ygaU (Regulator of murein cross-linking), Pseudomonas putida

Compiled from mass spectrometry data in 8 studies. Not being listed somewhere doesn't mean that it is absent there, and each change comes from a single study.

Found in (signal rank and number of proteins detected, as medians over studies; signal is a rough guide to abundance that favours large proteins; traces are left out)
* cultured cells [no. 130 of 2100 (8 studies, middle half 110 to 180)]

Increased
* Pseudomonas putida KT2440 CRISPRi strains engineered for isoprenol production | CRISPRi PP_0813+PP_0814+PP_0815 vs control strain | 2.2× (n=3)
* Pseudomonas putida KT2440 CRISPRi strains engineered for isoprenol production | CRISPRi PP_0814+PP_0815+PP_1506 vs control strain | 2.1× (n=3)

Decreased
* engineered Pseudomonas putida KT2440 strain grown in M9 minimal medium | L-malate added to D-alanine vs D-alanine alone | 1.6× (n=3)
* Pseudomonas putida KT2440 strain HGL0640 cultured in M9 glucose medium | isoprenol vs no isoprenol | 2.6× (n=3)
* Pseudomonas putida KT2440 CRISPRi strains engineered for isoprenol production | CRISPRi PP_0368+PP_0437 vs control strain | 2.4× (n=3)
* Pseudomonas putida KT2440 CRISPRi strains engineered for isoprenol production | CRISPRi PP_0368+PP_0528+PP_0812 vs control strain | 1.9× (n=3)
* Pseudomonas putida KT2440 CRISPRi strains engineered for isoprenol production | CRISPRi PP_0368+PP_0751+PP_0812 vs control strain | 1.8× (n=3)
* Pseudomonas putida KT2440 CRISPRi strains engineered for isoprenol production | CRISPRi PP_0368+PP_0751+PP_0813 vs control strain | 1.9× (n=3); this study has 8 more such comparisons